A2M Alpha-2-macroglobulin, Equus caballus [F6RI47]

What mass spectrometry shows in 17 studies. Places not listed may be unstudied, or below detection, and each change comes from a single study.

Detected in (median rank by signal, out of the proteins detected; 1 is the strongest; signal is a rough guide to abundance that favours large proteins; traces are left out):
- blood plasma	no. 4 of 110 (2 studies, 3 to 4)
- blood serum	no. 2 of 23 (1 study)
- uterine fluid	no. 12 of 360 (1 study)
- right ventricle	no. 49 of 4600 (1 study)
- right atrium	no. 52 of 3900 (2 studies, 28 to 77)
- synovial fluid	no. 21 of 420 (2 studies, 3 to 39)
- dental pulp	no. 40 of 880 (1 study)
- peritoneal fluid	no. 14 of 100 (1 study)
- deep digital flexor tendon	no. 93 of 3900 (1 study)
- common digital extensor tendon	no. 93 of 3800 (1 study)
- endometrium	no. 73 of 2000 (1 study)
- superficial digital flexor tendon	no. 120 of 4600 (1 study)
- left atrium	no. 100 of 3100 (3 studies, 44 to 130)
- left ventricle	no. 140 of 3600 (2 studies, 81 to 200)
- articular cartilage	no. 270 of 3000 (1 study)
- seminal plasma	no. 150 of 550 (1 study)
- myofibroblasts	no. 430 of 3200 (1 study)

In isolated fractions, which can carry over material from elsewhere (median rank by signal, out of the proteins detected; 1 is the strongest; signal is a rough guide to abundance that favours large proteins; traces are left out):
- blood plasma, depleted of abundant proteins	no. 1 of 930 (1 study)
- synovial fluid, depleted of abundant proteins	no. 28 of 280 (1 study)
- superficial digital flexor tendon, interfascicular matrix	no. 110 of 370 (1 study)
- co-culture, culture medium	no. 180 of 600 (1 study)